SAP130 – Histone deacetylase complex subunit SAP130 in Gallus gallus

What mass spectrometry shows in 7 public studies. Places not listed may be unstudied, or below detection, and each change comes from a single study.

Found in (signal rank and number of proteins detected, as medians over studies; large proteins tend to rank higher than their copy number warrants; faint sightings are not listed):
  DT40 cells [#2300 of 6100 (1 study)]
  bursa of Fabricius (Gallus gallus with Reticuloendotheliosis virus) [#2600 of 5600 (1 study)]
  chondrogenic micromass culture [#2700 of 5900 (1 study)]
  midbrain [#3900 of 5800 (1 study)]

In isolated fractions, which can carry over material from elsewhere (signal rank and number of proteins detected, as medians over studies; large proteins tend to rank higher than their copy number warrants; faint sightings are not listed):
  DT40 cells, chromatin [#480 of 4200 (1 study)]

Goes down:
  chondrogenic micromass cultures from chicken embryonic limb bud chondroprogenitor cells | day 15 vs day 1 of chondrogenic culture | 2.8-fold (n=3)
  chondrogenic micromass cultures from chicken embryonic limb bud chondroprogenitor cells | day 6 vs day 1 of chondrogenic culture | 2.3-fold (n=3)

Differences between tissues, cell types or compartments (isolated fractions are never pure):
  Gallus gallus embryo cells | migrasomes (collagen) vs cell body | 2-fold lower (n=3)
  Gallus gallus embryo cells | migrasomes (trypsin) vs cell body | 2.1-fold lower (n=2)

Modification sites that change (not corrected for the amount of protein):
  S418 phosphorylation (E1BRK2): chicken embryos (blastoderm) | cold storage at 16 °C for 1 day vs fresh | 1.4-fold lower (n=3)
  S418 phosphorylation (E1BRK2): chicken embryos (blastoderm) | diapause (cold storage at 16 °C for about a week) vs fresh | 1.6-fold lower (n=3)
  S418 phosphorylation (E1BRK2): chicken embryos (blastoderm) | 4 h incubation at 37.8 °C vs diapause | 2-fold higher (n=3)